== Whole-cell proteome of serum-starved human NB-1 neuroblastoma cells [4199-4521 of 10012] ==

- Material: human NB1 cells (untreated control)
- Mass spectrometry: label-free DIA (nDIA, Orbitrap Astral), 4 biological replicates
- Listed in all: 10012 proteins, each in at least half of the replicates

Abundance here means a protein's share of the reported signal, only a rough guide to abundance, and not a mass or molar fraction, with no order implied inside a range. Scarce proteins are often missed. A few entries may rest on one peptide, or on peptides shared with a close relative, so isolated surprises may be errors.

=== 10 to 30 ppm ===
ABHD5 (1-acylglycerol-3-phosphate O-acyltransferase ABHD5); ACOT8 (Acyl-coenzyme A thioesterase 8); ACYP2 (Acylphosphatase-2); ADA (Adenosine deaminase); AGAP1 (Arf-GAP with GTPase, ANK repeat and PH domain-containing protein 1); AGPAT1 (1-acyl-sn-glycerol-3-phosphate acyltransferase alpha); AKAP13 (A-kinase anchor protein 13); AKAP9 (A-kinase anchor protein 9); AKT1S1 (Proline-rich AKT1 substrate 1); AKT2 (RAC-beta serine/threonine-protein kinase); AKT3 (RAC-gamma serine/threonine-protein kinase); ANKEF1 (Ankyrin repeat and EF-hand domain-containing protein 1); ANKHD1 (Ankyrin repeat and KH domain-containing protein 1); ANKMY2 (Ankyrin repeat and MYND domain-containing protein 2); AP3S2 (AP-3 complex subunit sigma-2); ARAF (Serine/threonine-protein kinase A-Raf); ARHGAP44 (Rho GTPase-activating protein 44); ARHGEF6 (Rho guanine nucleotide exchange factor 6); ARL15 (ADP-ribosylation factor-like protein 15); ARMCX2 (Armadillo repeat-containing X-linked protein 2); ARSB (Arylsulfatase B); ASCC1 (Activating signal cointegrator 1 complex subunit 1); ASF1A (Histone chaperone ASF1A); ASPM (Abnormal spindle-like microcephaly-associated protein); ATF7IP (Activating transcription factor 7-interacting protein 1); ATP2C1 (Calcium-transporting ATPase type 2C member 1); ATP6V1G2 (V-type proton ATPase subunit G 2); ATP9A (Probable phospholipid-transporting ATPase IIA).
ATPAF2 (ATP synthase mitochondrial F1 complex assembly factor 2); AURKAIP1 (Small ribosomal subunit protein mS38); AURKB (Aurora kinase B); BAZ2A (Bromodomain adjacent to zinc finger domain protein 2A); BCAR1 (Breast cancer anti-estrogen resistance protein 1); BCL7C (B-cell CLL/lymphoma 7 protein family member C); BICD1 (Protein bicaudal D homolog 1); BLTP3A (Bridge-like lipid transfer protein family member 3A); BOD1L1 (Biorientation of chromosomes in cell division protein 1-like 1); BPGM (Bisphosphoglycerate mutase); BRAT1 (Integrator complex assembly factor BRAT1); BRIP1 (Fanconi anemia group J protein); BUD13 (BUD13 homolog); C17orf75 (Protein Njmu-R1); CAMK1 (Calcium/calmodulin-dependent protein kinase type 1); CAPN5 (Calpain-5); CARMIL2 (Capping protein, Arp2/3 and myosin-I linker protein 2); CASKIN2 (Caskin-2); CCDC88C (Protein Daple); CCDC9 (Coiled-coil domain-containing protein 9); CCNB1 (G2/mitotic-specific cyclin-B1); CCND1 (G1/S-specific cyclin-D1); CD59 (CD59 glycoprotein); CDC42SE1 (CDC42 small effector protein 1); CENPB (Major centromere autoantigen B); CENPC (Centromere protein C); CHEK1 (Serine/threonine-protein kinase Chk1); CHMP2A (Charged multivesicular body protein 2a).
CIAO2A (Cytosolic iron-sulfur assembly component 2A); CIAO2B (Cytosolic iron-sulfur assembly component 2B); CKAP2 (Cytoskeleton-associated protein 2); CNBP (CCHC-type zinc finger nucleic acid binding protein); COG3 (Conserved oligomeric Golgi complex subunit 3); COL4A2 (Collagen alpha-2(IV) chain); COL6A2 (Collagen alpha-2(VI) chain); COMMD9 (COMM domain-containing protein 9); CPLX1 (Complexin-1); CRLF3 (Cytokine receptor-like factor 3); CTDSPL2 (CTD small phosphatase-like protein 2); CUL7 (Cullin-7); CUTC (Copper homeostasis protein cutC homolog); CYBRD1 (Plasma membrane ascorbate-dependent reductase CYBRD1); DCP1A (mRNA-decapping enzyme 1A); DDX28 (Probable ATP-dependent RNA helicase DDX28); DECR2 (Peroxisomal 2,4-dienoyl-CoA reductase [(3E)-enoyl-CoA-producing]); DERPC (Decreased expression in renal and prostate cancer protein); DGKA (Diacylglycerol kinase alpha); DMAC2L (ATP synthase subunit s, mitochondrial); DNAH7 (Dynein axonemal heavy chain 7); DSN1 (Kinetochore-associated protein DSN1 homolog); DUS2 (tRNA-dihydrouridine(20) synthase [NAD(P)+]-like); DYNC2H1 (Cytoplasmic dynein 2 heavy chain 1); ECD (Protein ecdysoneless homolog); EHMT1 (Histone-lysine N-methyltransferase EHMT1); EHMT2 (Histone-lysine N-methyltransferase EHMT2); EML2 (Echinoderm microtubule-associated protein-like 2).
EPB41 (Protein 4.1); EPB41L1 (Band 4.1-like protein 1); EPHB4 (Ephrin type-B receptor 4); ERCC2 (General transcription and DNA repair factor IIH helicase subunit XPD); EXOC6B (Exocyst complex component 6B); FANCD2 (Fanconi anemia group D2 protein); FBXO3 (F-box only protein 3); FECH (Ferrochelatase, mitochondrial); FIGNL1 (Fidgetin-like protein 1); FNBP1 (Formin-binding protein 1); FNDC3A (Fibronectin type-III domain-containing protein 3A); GCSH (Glycine cleavage system H protein, mitochondrial); GGCX (Vitamin K-dependent gamma-carboxylase); GGPS1 (Geranylgeranyl pyrophosphate synthase); GID8 (Glucose-induced degradation protein 8 homolog); GINS1 (DNA replication complex GINS protein PSF1); GINS4 (DNA replication complex GINS protein SLD5); GIPC2 (PDZ domain-containing protein GIPC2); GK (Glycerol kinase); GLE1 (mRNA export factor GLE1); GNG5 (Guanine nucleotide-binding protein G(I)/G(S)/G(O) subunit gamma-5); GOLM2 (Protein GOLM2); GRN (Progranulin); GSTM1 (Glutathione S-transferase Mu 1); GTF2A1 (Transcription initiation factor IIA subunit 1); HAUS4 (HAUS augmin-like complex subunit 4); HAUS5 (HAUS augmin-like complex subunit 5); HCCS (Holocytochrome c-type synthase).
HDAC3 (Histone deacetylase 3); HDHD2 (Haloacid dehalogenase-like hydrolase domain-containing protein 2); HEMK2 (Methyltransferase HEMK2); HEXIM1 (Protein HEXIM1); HLCS (Biotin--protein ligase); HMCES (Abasic site processing protein HMCES); ICMT (Protein-S-isoprenylcysteine O-methyltransferase); IER3IP1 (Immediate early response 3-interacting protein 1); IGSF8 (Immunoglobulin superfamily member 8); IKBKG (NF-kappa-B essential modulator); INTS4 (Integrator complex subunit 4); INTS8 (Integrator complex subunit 8); INTS9 (Integrator complex subunit 9); IRAK4 (Interleukin-1 receptor-associated kinase 4); IREB2 (Iron-responsive element-binding protein 2); IRF3 (Interferon regulatory factor 3); ITGA1 (Integrin alpha-1); JAM2 (Junctional adhesion molecule B); KATNB1 (Katanin p80 WD40 repeat-containing subunit B1); KDM4B (Lysine-specific demethylase 4B); KLHL9 (Kelch-like protein 9); KYAT1 (Kynurenine--oxoglutarate transaminase 1); LACTB (Serine beta-lactamase-like protein LACTB, mitochondrial); LIN54 (Protein lin-54 homolog); LTN1 (E3 ubiquitin-protein ligase listerin); LYSMD1 (LysM and putative peptidoglycan-binding domain-containing protein 1); LZTFL1 (Leucine zipper transcription factor-like protein 1); M6PR (Cation-dependent mannose-6-phosphate receptor).
MAD1L1 (Mitotic spindle assembly checkpoint protein MAD1); MAN2A1 (Alpha-mannosidase 2); MAOB (Amine oxidase [flavin-containing] B); MAP1LC3A (Microtubule-associated protein 1 light chain 3 alpha); MAP2K3 (Dual specificity mitogen-activated protein kinase kinase 3); MAP4K5 (Mitogen-activated protein kinase kinase kinase kinase 5); MCAT (Malonyl-CoA-acyl carrier protein transacylase, mitochondrial); MDP1 (Magnesium-dependent phosphatase 1); MED14 (Mediator of RNA polymerase II transcription subunit 14); MED17 (Mediator of RNA polymerase II transcription subunit 17); MEN1 (Menin); MFGE8 (Lactadherin); MGAT1 (Alpha-1,3-mannosyl-glycoprotein 2-beta-N-acetylglucosaminyltransferase); MICU1 (Calcium uptake protein 1, mitochondrial); MIOS (GATOR2 complex protein MIOS); MNAT1 (CDK-activating kinase assembly factor MAT1); MPRIP (Myosin phosphatase Rho-interacting protein); MRPS24 (Small ribosomal subunit protein uS3m); MSH3 (DNA mismatch repair protein Msh3); MSI1 (RNA-binding protein Musashi homolog 1); MSMO1 (Methylsterol monooxygenase 1); MVP (Major vault protein); MYO9B (Unconventional myosin-IXb); NCK2 (Cytoplasmic protein NCK2); NCOR2 (Nuclear receptor corepressor 2); NDC80 (Kinetochore protein NDC80 homolog); NDUFAF5 (Arginine-hydroxylase NDUFAF5, mitochondrial); NDUFC1 (NADH dehydrogenase [ubiquinone] 1 subunit C1, mitochondrial).
NECAP2 (Adaptin ear-binding coat-associated protein 2); NHSL2 (NHS-like protein 2); NME4 (Nucleoside diphosphate kinase, mitochondrial); NOL4L (Nucleolar protein 4-like); NOTCH1 (Neurogenic locus notch homolog protein 1); NOTCH2 (Neurogenic locus notch homolog protein 2); NR2C2 (Nuclear receptor subfamily 2 group C member 2); NRDE2 (Nuclear exosome regulator NRDE2); NSD3 (Histone-lysine N-methyltransferase NSD3); NT5DC1 (5'-nucleotidase domain-containing protein 1); NUDT10 (Diphosphoinositol polyphosphate phosphohydrolase 3-alpha); NUP58 (Nucleoporin p58/p45); NVL (Nuclear valosin-containing protein-like); OARD1 (ADP-ribose glycohydrolase OARD1); PAK4 (Serine/threonine-protein kinase PAK 4); PALD1 (Paladin); PARVB (Beta-parvin); PCNT (Pericentrin); PCSK1 (Neuroendocrine convertase 1); PDLIM4 (PDZ and LIM domain protein 4); PDRG1 (p53 and DNA damage-regulated protein 1); PHKB (Phosphorylase b kinase regulatory subunit beta); PIGBOS1 (Protein PIGBOS1); PIP5K1A (Phosphatidylinositol 4-phosphate 5-kinase type-1 alpha); PKD1 (Polycystin-1); PLEKHA6 (Pleckstrin homology domain-containing family A member 6); PLS1 (Plastin-1); PLXNA4 (Plexin-A4).
PMS2 (Mismatch repair endonuclease PMS2); PNISR (Arginine/serine-rich protein PNISR); POFUT2 (GDP-fucose protein O-fucosyltransferase 2); POLA2 (DNA polymerase alpha subunit B); POLD2 (DNA polymerase delta subunit 2); POLE4 (DNA polymerase epsilon subunit 4); POM121C (Nuclear envelope pore membrane protein POM 121C); PPIP5K1 (Inositol hexakisphosphate and diphosphoinositol-pentakisphosphate kinase 1); PPP1R11 (E3 ubiquitin-protein ligase PPP1R11); PRKD1 (Serine/threonine-protein kinase D1); PRMT7 (Protein arginine N-methyltransferase 7); PTDSS2 (Phosphatidylserine synthase 2); QSOX1 (Sulfhydryl oxidase 1); RAB12 (Ras-related protein Rab-12); RAB24 (Ras-related protein Rab-24); RAB32 (Ras-related protein Rab-32); RAC3 (Ras-related C3 botulinum toxin substrate 3); RAPH1 (Ras-associated and pleckstrin homology domains-containing protein 1); RARS2 (Probable arginine--tRNA ligase, mitochondrial); RBMS3 (RNA-binding motif, single-stranded-interacting protein 3); RCC1L (RCC1-like G exchanging factor-like protein); RETSAT (All-trans-retinol 13,14-reductase); REXO4 (RNA exonuclease 4); RFX5 (DNA-binding protein RFX5); RIDA (2-iminobutanoate/2-iminopropanoate deaminase); RMC1 (Regulator of MON1-CCZ1 complex); RNF114 (E3 ubiquitin-protein ligase RNF114); RNF185 (E3 ubiquitin-protein ligase RNF185).
RNF214 (RING finger protein 214); RNGTT (mRNA-capping enzyme); RPF1 (Ribosome production factor 1); RPP25L (Ribonuclease P protein subunit p25-like protein); RPS19BP1 (Active regulator of SIRT1); RPS6KA4 (Ribosomal protein S6 kinase alpha-4); RRAGD (Ras-related GTP-binding protein D); RSRC2 (Arginine/serine-rich coiled-coil protein 2); RTN4IP1 (NAD(P)H oxidoreductase RTN4IP1, mitochondrial); RUNDC3A (RUN domain-containing protein 3A); RXRB (Retinoic acid receptor RXR-beta); SAC3D1 (SAC3 domain-containing protein 1); SCN3B (Sodium channel regulatory subunit beta-3); SCPEP1 (Retinoid-inducible serine carboxypeptidase); SDHC (Succinate dehydrogenase cytochrome b560 subunit, mitochondrial); SELENOI (Ethanolaminephosphotransferase 1); SEPHS2 (Selenide, water dikinase 2); SEPTIN3 (Neuronal-specific septin-3); SERINC1 (Serine incorporator 1); SETDB1 (Histone-lysine N-methyltransferase SETDB1); SETMAR (Histone-lysine N-methyltransferase SETMAR); SETX (Probable helicase senataxin); SFT2D2 (Vesicle transport protein SFT2B); SLC25A32 (Solute carrier family 25 member 32); SLC2A14 (Solute carrier family 2, facilitated glucose transporter member 14); SLC35F6 (Solute carrier family 35 member F6); SLC44A1 (Choline transporter-like protein 1); SLC4A2 (Anion exchange protein 2).
SMAD2 (Mothers against decapentaplegic homolog 2); SMARCD1 (SWI/SNF-related matrix-associated actin-dependent regulator of chromatin subfamily D member 1); SMG1 (Serine/threonine-protein kinase SMG1); SMG8 (Nonsense-mediated mRNA decay factor SMG8); SNX15 (Sorting nexin-15); SPDL1 (Protein Spindly); SPG7 (Mitochondrial inner membrane m-AAA protease component paraplegin); SPOUT1 (28S rRNA (uridine-N(3))-methyltransferase); SPPL2A (Signal peptide peptidase-like 2A); SPTB (Spectrin beta chain, erythrocytic); STAMBPL1 (AMSH-like protease); STX19 (Syntaxin-19); STX4 (Syntaxin-4); STX8 (Syntaxin-8); STXBP5 (Syntaxin-binding protein 5); SUGP1 (SURP and G-patch domain-containing protein 1); SUPT7L (STAGA complex 65 subunit gamma); SUZ12 (Polycomb protein SUZ12); SYNJ1 (Synaptojanin-1); TAB1 (TGF-beta-activated kinase 1 and MAP3K7-binding protein 1); TACC3 (Transforming acidic coiled-coil-containing protein 3); TASOR (Protein TASOR); TBC1D4 (TBC1 domain family member 4); TBP (TATA-box-binding protein); TDP1 (Tyrosyl-DNA phosphodiesterase 1); TENM3 (Teneurin-3); TIMELESS (Protein timeless homolog); TIMM10 (Mitochondrial import inner membrane translocase subunit Tim10).
TIMMDC1 (Complex I assembly factor TIMMDC1, mitochondrial); TMEM165 (Putative divalent cation/proton antiporter TMEM165); TMEM201 (Transmembrane protein 201); TOP3B (DNA topoisomerase 3-beta-1); TOR1B (Torsin-1B); TOX3 (TOX high mobility group box family member 3); TP53BP2 (Apoptosis-stimulating of p53 protein 2); TPMT (Thiopurine S-methyltransferase); TRAPPC12 (Trafficking protein particle complex subunit 12); TRIM24 (Transcription intermediary factor 1-alpha); TRIM26 (Tripartite motif-containing protein 26); TRIP10 (Cdc42-interacting protein 4); TRIP4 (Activating signal cointegrator 1); TRIP6 (Thyroid receptor-interacting protein 6); TRMT61A (tRNA (adenine(58)-N(1))-methyltransferase catalytic subunit TRMT61A); TRUB2 (Pseudouridylate synthase TRUB2, mitochondrial); TSC2 (Tuberin); TTC4 (Tetratricopeptide repeat protein 4); UBAC2 (Ubiquitin-associated domain-containing protein 2); UBAP2 (Ubiquitin-associated protein 2); UBE2B (Ubiquitin-conjugating enzyme E2 B); UBE2E1 (Ubiquitin-conjugating enzyme E2 E1); UBE2H (Ubiquitin-conjugating enzyme E2 H); UBP1 (Upstream-binding protein 1); UBXN6 (UBX domain-containing protein 6); USP34 (Ubiquitin carboxyl-terminal hydrolase 34); VANGL2 (Vang-like protein 2); VIRMA (Protein virilizer homolog).
VPS26C (Vacuolar protein sorting-associated protein 26C); VPS33B (Vacuolar protein sorting-associated protein 33B); WASF1 (Actin-binding protein WASF1); WDHD1 (WD repeat and HMG-box DNA-binding protein 1); WDR41 (WD repeat-containing protein 41); WDR55 (WD repeat-containing protein 55); WDR74 (WD repeat-containing protein 74); WRAP53 (Telomerase Cajal body protein 1); XPNPEP3 (Xaa-Pro aminopeptidase 3); YBEY (Endoribonuclease YbeY); ZFP91 (E3 ubiquitin-protein ligase ZFP91); ZFYVE19 (Abscission/NoCut checkpoint regulator); ZNF281 (Zinc finger protein 281); ZNF521 (Zinc finger protein 521); ZNG1A (Zinc-regulated GTPase metalloprotein activator 1A).